miaA2 – tRNA dimethylallyltransferase 2, Bacteroides thetaiotaomicron [Q89ZQ3]

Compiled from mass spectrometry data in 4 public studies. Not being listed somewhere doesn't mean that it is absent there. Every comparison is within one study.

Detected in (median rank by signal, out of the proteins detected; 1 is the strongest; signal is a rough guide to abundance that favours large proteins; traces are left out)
• cultured cells | #1100 of 1900 (4 studies, 740 to 1300)
• cultured cells (Bacteroides thetaiotaomicron with Agathobacter rectalis) | #1400 of 2000 (1 study)

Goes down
• BT1221 (G6PDH) deletion vs wild type, in whole cells of Bacteroides thetaiotaomicron VPI-5482: 1.7x (n=6)